# Ltv1 Protein LTV1 homolog in Mus musculus

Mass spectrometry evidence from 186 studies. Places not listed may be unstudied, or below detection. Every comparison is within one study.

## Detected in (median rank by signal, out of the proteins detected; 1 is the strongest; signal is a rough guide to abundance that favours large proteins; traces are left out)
  primary myoblasts  rank 1400 of 6000 (1 study)
  pluripotent stem cells  rank 1700 of 7000 (1 study)
  N9 microglia  rank 1700 of 6300 (1 study)
  MH22a cells  rank 1900 of 6300 (1 study)
  NSC-34 cells  rank 2000 of 6300 (1 study)
  embryonic stem cells  rank 1800 of 5000 (23 studies, middle half 1300 to 2400)
  small cell lung cancer cells  rank 2000 of 5700 (1 study)
  BMA3.1A7 cells  rank 2000 of 5500 (1 study)
  immortalized bone marrow-derived macrophages  rank 2000 of 5100 (3 studies, 1600 to 2500)
  mini-oocytes  rank 2200 of 6000 (1 study)
  embryo  rank 2100 of 5700 (1 study)
  Neuro-2a cells  rank 2500 of 7200 (2 studies, 2100 to 2800)
  neuroblastoma tumor  rank 2700 of 8200 (2 studies, 2200 to 3100)
  head  rank 2200 of 5800 (1 study)
  blastocyst  rank 2200 of 5200 (2 studies, 2100 to 2200)
  posterior presomitic mesoderm  rank 2700 of 7400 (1 study)
  IMG microglial cells  rank 2800 of 7700 (2 studies, 2100 to 3500)
  anterior presomitic mesoderm  rank 2800 of 7500 (1 study)
  hepatoma cells  rank 3000 of 8600 (1 study)
  neural stem cells  rank 2500 of 6000 (2 studies, 1600 to 3500)
  cardiac outflow tract  rank 2600 of 6200 (1 study)
  somites  rank 2900 of 7500 (1 study)
  Th2 cells  rank 2800 of 7200 (2 studies, 2100 to 3600)
  blood progenitor cells  rank 3000 of 8300 (1 study)
  mammary tumor cells  rank 1800 of 2700 (1 study)
  BV-2 cells  rank 2700 of 6200 (3 studies, 2500 to 2700)
  MEF cells  rank 2500 of 5100 (1 study)
  E0771 cells  rank 2700 of 6000 (1 study)
  CD8+ T cells  rank 2900 of 6800 (10 studies, middle half 2000 to 3500)
  pre-B cells  rank 2000 of 3100 (1 study)
  NIH-3T3 cells  rank 2700 of 5700 (5 studies, 1500 to 3900)
  activated CD4+ T cells  rank 2500 of 4600 (2 studies, 2400 to 2600)
  fetal liver HSPCs  rank 2100 of 3300 (1 study)
  cytotoxic T cells  rank 3000 of 6600 (5 studies, 1700 to 3500)
  CLU177 cells  rank 2400 of 4100 (1 study)
  J774A.1 cells  rank 2900 of 5900 (1 study)
  embryonic fibroblasts  rank 3000 of 6500 (16 studies, middle half 1900 to 3500)
  gastruloids  rank 2700 of 5000 (1 study)
  Ba/F3 cells  rank 2800 of 5300 (2 studies, 2700 to 2800)
  activated B cells  rank 3300 of 7800 (2 studies, 2300 to 4400)
  CGR8 cells  rank 3000 of 6000 (1 study)
  T cells  rank 3300 of 7400 (1 study)
  Pfa1 cells  rank 2500 of 4100 (1 study)
  Paneth cells  rank 2600 of 4600 (1 study)
  spermatocytes  rank 3200 of 7000 (1 study)
  Paneth cells (Mus musculus with Salmonella enterica)  rank 2600 of 4600 (1 study)
  Hepa 1-6 cells  rank 3100 of 6100 (2 studies, 1700 to 4500)
  B16 cells  rank 3000 of 5600 (1 study)
  LM3 cells  rank 3000 of 5800 (1 study)
  glomeruli  rank 3900 of 9700 (1 study)
  tenocytes  rank 3200 of 6200 (1 study)
  immortalized macrophages  rank 2900 of 4900 (1 study)
  lung adenocarcinoma cells  rank 3000 of 5500 (1 study)
  RAW264.7 cells  rank 3000 of 5300 (3 studies, 1800 to 3500)
  C2C12 cells  rank 3300 of 6100 (2 studies, 2900 to 3600)
  mast cells  rank 3400 of 6600 (1 study)
  LLC cells  rank 3100 of 5500 (1 study)
  B16-F10 cells  rank 3600 of 7400 (1 study)
  bone marrow-derived macrophages  rank 3600 of 7000 (2 studies, 2500 to 4700)
  CD4+ T cells  rank 3600 of 7200 (4 studies, 2700 to 4500)
  hepatocytes  rank 3300 of 5800 (2 studies, 1800 to 4700)
  ML-1 cells  rank 3600 of 7000 (1 study)
  preCFU-E bone marrow progenitors  rank 2900 of 4400 (1 study)
  cancer-associated fibroblasts  rank 3300 of 5500 (1 study)
  cortical astrocytes  rank 3600 of 6500 (1 study)
  iKras PDAC cells  rank 3200 of 5100 (1 study)
  lymph node T cells  rank 3700 of 7000 (1 study)
  Th17 cells  rank 3500 of 6000 (1 study)
  spinal cord stem cell cultures  rank 4000 of 7700 (1 study)
  spermatogonia  rank 3500 of 5900 (2 studies, 2600 to 4400)
  testis  rank 4500 of 9600 (2 studies, 4500 to 4600)
  ovary  rank 4200 of 7900 (1 study)
  muscle stem cells  rank 3900 of 6900 (1 study)
  Hoxb8 progenitor cells  rank 3300 of 4800 (1 study)
  hematopoietic progenitor cells  rank 3900 of 6600 (1 study)
  pancreas  rank 4200 of 7400 (2 studies, 4200 to 4300)
  pancreatic cancer organoids  rank 3500 of 5100 (1 study)
  thymus  rank 4500 of 8000 (1 study)
  fibroblasts  rank 4000 of 6400 (2 studies, 3200 to 4900)
  B cells  rank 4400 of 7500 (1 study)
  spleen  rank 4300 of 7000 (4 studies, 3500 to 5500)
  podocytes  rank 4500 of 7400 (1 study)
  bone marrow inflammatory monocytes  rank 4300 of 6700 (1 study)
  round spermatids  rank 4100 of 6100 (2 studies, 3500 to 4800)
  liver  rank 4300 of 6600 (9 studies, middle half 3100 to 5200)
  MutuDC cells  rank 4400 of 6400 (1 study)
  pancreatic cancer cells  rank 4600 of 7100 (1 study)
  colon  rank 5100 of 8700 (2 studies, 5100 to 5200)
  embryo head  rank 4700 of 7400 (1 study)
  glomerulus  rank 4400 of 6300 (1 study)
  spinal cord macrophages  rank 5100 of 8400 (1 study)
  MIN6 cells  rank 5300 of 8300 (1 study)

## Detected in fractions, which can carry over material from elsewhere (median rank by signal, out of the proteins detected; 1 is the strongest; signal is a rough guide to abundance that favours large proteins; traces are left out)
  J774 macrophages, light membranes  rank 840 of 3100 (1 study)
  embryonic stem cells, chromatin  rank 1700 of 7900 (1 study)

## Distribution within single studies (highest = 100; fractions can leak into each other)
  morula 100, blastocyst 93, 8-cell embryo 83, 4-cell embryo 59, down to late 1-cell embryo 9
  BV-2 cells 100, cultured microglia 9, microglia 2
  fractions of neural stem cells: cytosol 100, whole 51, nucleus 12

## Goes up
  Cmtr1 conditional knockout vs control, in naive CD4 T cells from mouse lymph nodes, FACS sorted and activated for 20 h on plate-bound anti-CD3 and anti-CD28: 1.3-fold (n=4)
  LPS + IL-4 stimulation vs naive, in primary B cells from mouse lymph nodes, activated in culture: 11-fold (n=3)
  activated vs naive, in primary B cells from mouse lymph nodes: 13-fold (n=3)
  LPS and IL-4 (24 h) vs naive, in CD19+ B cells sorted from lymph nodes of adult C57BL/6 mice: 6.8-fold (n=3)
  TLR9 ligand added vs none, in wild-type B cells stimulated with anti-IgM and anti-CD40, in splenic CD23+ B cells from mice, purified and stimulated in vitro: 1.4-fold (n=4)
  TLR9 ligand added vs none, in Rock1 knockout B cells stimulated with anti-IgM and anti-CD40, in splenic CD23+ B cells from mice, purified and stimulated in vitro: 1.4-fold (n=4)
  anti-CD40 (40 h) vs naive, in B cells purified from lymph nodes of adult C57BL/6 mice: 2.6-fold (n=3)
  anti-CD40 + IL-4 (40 h) vs naive, in B cells purified from lymph nodes of adult C57BL/6 mice: 4.2-fold (n=3)
  anti-IgM (40 h) vs naive, in B cells purified from lymph nodes of adult C57BL/6 mice: 4.5-fold (n=3)
  anti-IgM + anti-CD40 (40 h) vs naive, in B cells purified from lymph nodes of adult C57BL/6 mice: 5-fold (n=3); this study has 2 more such comparisons
  FOXO inhibitor vs none, both with L-carnitine under mTOR inhibitor for 5 days, in single pre-implantation mouse embryos: 1.6-fold (n=5)
  Acly shRNA knockdown vs control, in mouse C3H10T1/2 cells: 1.6-fold (n=3)
  CD3/CD28 activation for 24 h vs non-stimulated, empty vector, in primary CD4+ T cells from mice transduced with an empty vector: 2.3-fold (n=4)
  CD3/CD28 activation for 48 h vs non-stimulated, empty vector, in primary CD4+ T cells from mice transduced with an empty vector: 2.4-fold (n=4)
  CD3/CD28 stimulation for 48 h vs not stimulated, Foxk1 knockout, in CD8+ T cells from wild-type mice: 2.4-fold (n=4)
  day 3 vs day 0 of reprogramming, CYLD-deficient, in mouse embryonic fibroblasts and early iPSC colonies during reprogramming with Yamanaka factors: 2.3-fold (n=3)
  48 h of epiblast-like cell induction vs untreated, in mouse embryonic stem cells (E14TG2a) differentiated towards epiblast-like cells: 1.6-fold (n=4)
  72 h of epiblast-like cell induction vs untreated, in mouse embryonic stem cells (E14TG2a) differentiated towards epiblast-like cells: 1.8-fold (n=4)
  serum/LIF steady state vs 2iL ground state, in mouse E14Tg2a embryonic stem cells: 2.1-fold (n=3)
  Kras G12D induction (doxycycline 24 h) vs uninduced, in organic phase (non-RNA-bound) protein fraction (OOPS) of mouse iKras pancreatic ductal adenocarcinoma cells: 1.6-fold (n=8)
  wild-type Citrobacter rodentium infection vs uninfected, in intestinal epithelial cells isolated from the colon of mice: 2.5-fold (n=2)
  ischemia-reperfusion injury vs sham, both on control diet, in kidney of male mice: 2-fold (n=3)
  liver-specific Lonp1 knockout vs wild type, in liver of mice: 1.7-fold (n=3)
  Neisseria OMVs (50 µg/mL, 24 h) vs PBS, in mouse macrophages in culture: 1.8-fold (n=3)
  valinomycin vs vehicle, in mouse NIH-3T3 fibroblasts: 4.4-fold (n=3)
  postnatal day 15 vs day 10, in oocytes isolated from mouse ovaries: 3.7-fold (n=6)
  round spermatids vs late diplotene spermatocytes, in sorted male germ cells from mouse testis: 2.9-fold (n=3)

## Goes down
  Myc knockout vs control, in splenic follicular B cells from mice, sorted and activated in culture with anti-IgM and IL-4 for 24 h: 2.1-fold (n=3)
  rapamycin vs no rapamycin, both with anti-IgM + anti-CD40 + IL-4, in primary B cells from mouse lymph nodes, activated in culture: 1.6-fold (n=3)
  quizartinib (24 h) vs untreated, in mouse Ba/F3 cells expressing FLT3-ITD with the insertion in the juxtamembrane domain: 2.9-fold (n=4)
  quizartinib (24 h) vs untreated, in mouse Ba/F3 cells expressing FLT3-ITD with the insertion in the tyrosine kinase domain: 3.5-fold (n=4)
  Zbed6 knockout vs wild type, in C2C12 mouse myoblast cells: 1.6-fold
  24 h starvation vs untreated, in cultured Kras-driven mouse cancer cells (PMXS vector control line): 1.3-fold (n=3)
  NMDA-induced chemical LTD vs untreated, in primary cortical neurons cultured from E16.5 C57BL/6 mouse embryos: 1.4-fold (n=4)
  oxaliplatin (25 uM, 48 h) vs vehicle, in cultured dorsal root ganglion explants of adult wild-type mice: quantified only in Vehicle (n=4)
  CYLD-deficient vs wild-type, day 3 of reprogramming, in mouse embryonic fibroblasts and early iPSC colonies during reprogramming with Yamanaka factors: 1.7-fold (n=3)
  200 nM halofuginone (5 h) vs untreated, in eIF2α A/A cells, in mouse embryonic fibroblasts with non-phosphorylatable eIF2α (S51A, A/A): 1.4-fold (n=2)
  Clpp knockout vs control, both with non-targeting siRNA, in immortalized mouse embryonic fibroblasts: 1.8-fold (n=3)
  Clpp knockout plus Lonp1 knockdown vs control, in immortalized mouse embryonic fibroblasts: 1.9-fold (n=3)
  2i + LIF medium vs serum + LIF medium, in chromatin purified by SPACE from 46C mouse embryonic stem cells: 2.2-fold (n=2)
  mTOR inhibitor (24 h) vs untreated, in mouse E14 embryonic stem cells: 2.2-fold (n=3)
  mTOR inhibitor (48 h) vs untreated, in mouse E14 embryonic stem cells: 1.9-fold (n=3)
  50 nM rapamycin (40 h) vs DMSO in Ctu1 knockout cells, in mouse EPP2 pancreatic cancer cells with doxycycline-induced Cas9: 1.9-fold (n=5)
  50 nM rapamycin (40 h) vs DMSO in Elp3 knockout cells, in mouse EPP2 pancreatic cancer cells with doxycycline-induced Cas9: 1.7-fold (n=5)
  differentiated enterocyte-like state (Wnt inhibition with IWP-2) vs crypt-like state (Wnt stimulation with CHIR99021), in mini-gut organoids grown from mouse Lgr5+ intestinal stem cells in Matrigel: 2.4-fold (n=3)
  differentiated (Wnt inhibition, IWP-2) vs crypt-like (Wnt stimulation, CHIR99021), in mini-gut organoids grown in Matrigel from mouse Lgr5+ intestinal stem cells: 2.4-fold (n=3)
  Slc6a6 (TauT) knockout vs wild type, in Lin-negative leukemia stem cells sorted from spleens of leukemic mice: 1.9-fold (n=5)
  low arginine vs normal arginine medium, both with DMSO, in mouse MBEC4 brain microvascular endothelial cells: 1.5-fold (n=3)
  osmotic stress (sucrose 450 mosm/L, 24 h) vs control medium, both mock transfected, in mouse embryonic fibroblast (MEF) cells: 1.5-fold (n=5)
  osmotic stress (sucrose 450 mosm/L, 24 h) vs control medium, both Bpgm knockdown, in mouse embryonic fibroblast (MEF) cells: 2-fold (n=5)
  Ndufs4 knockout vs non-targeting control, in allograft tumors of mouse melanoma cells grown in C57BL/6 mice: 1.4-fold (n=4)
  tirapazamine-resistant subline (kept in 5 µM tirapazamine) vs parental line, in mouse MH22a hepatoma cells: 1.7-fold (n=3)
  valinomycin with oleic acid vs valinomycin alone, in mouse NIH-3T3 fibroblasts: 2.2-fold (n=3)
  postnatal day 10 vs day 5, in oocytes isolated from mouse ovaries: 2.5-fold (n=6)
  early pachytene vs zygotene spermatocytes, in sorted male germ cells from mouse testis: 2.9-fold (n=3)
  early diplotene vs late pachytene spermatocytes, in sorted male germ cells from mouse testis: 1.9-fold (n=3)

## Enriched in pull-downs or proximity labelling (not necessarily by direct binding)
  APEX2-CDK3 proximity labeling vs control AAV, in biotin-phenol proximity-labeled streptavidin pull-downs from AAV-infected primary mouse cortical neurons: quantified only in APEX2-CDK3 (n=3)
  FUS pull-down vs control pull-down, in affinity pull-downs from cultured mouse cells: 4.1-fold (n=4)

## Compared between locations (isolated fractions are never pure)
  RFP-positive vs reporter-negative cells, in FACS-sorted cells from mouse embryonic stem cell-derived gastruloids: 1.8-fold lower (n=3)
  nucleus vs whole cell input, in mouse neural stem cells: 4.2-fold lower (n=4)
  nucleus vs cytosol, in mouse neural stem cells: 8.4-fold lower (n=4)

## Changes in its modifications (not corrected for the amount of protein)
  S17 phosphorylation (Q6NSQ7): day 3 vs day 1 after plating, Erk1 R84S, in mouse NIH3T3 cell clones stably expressing human Erk1: 3.1-fold lower (n=3)
  S216 phosphorylation (Q6NSQ7): 72 h of epiblast-like cell induction vs untreated, in mouse embryonic stem cells (E14TG2a) differentiated towards epiblast-like cells: 3.3-fold higher (n=4)
  Y352 phosphotyrosine (Q6NSQ7): Fgfr2 lacking exon 18 vs full-length Fgfr2, in mouse NMuMG mammary epithelial cells stably expressing the indicated construct: 2.3-fold lower (n=3)